# TFB2, General transcription and DNA repair factor IIH subunit TFB2, Saccharomyces cerevisiae

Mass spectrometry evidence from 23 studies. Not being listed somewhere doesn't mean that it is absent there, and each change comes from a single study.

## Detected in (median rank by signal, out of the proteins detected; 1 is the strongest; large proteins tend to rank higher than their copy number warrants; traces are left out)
  cultured cells [#2300 of 3900 (19 studies, middle half 1800 to 2500)]

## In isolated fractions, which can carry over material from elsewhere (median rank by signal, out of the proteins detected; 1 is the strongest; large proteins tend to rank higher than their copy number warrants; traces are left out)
  cultured cells, chromatin [#790 of 4300 (2 studies, 580 to 1000)]

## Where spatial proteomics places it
  nucleus [yeast cells]

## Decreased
  Zeocin vs untreated, in wild-type cells, in chromatin fraction of alpha-factor G1-arrested Saccharomyces cerevisiae cells: 2.5x (n=3)

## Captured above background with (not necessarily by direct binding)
  HA-PUB1 mutant N pull-down vs background control pull-down, in anti-HA pull-downs from Saccharomyces cerevisiae cell lysates: 2.1x (n=5)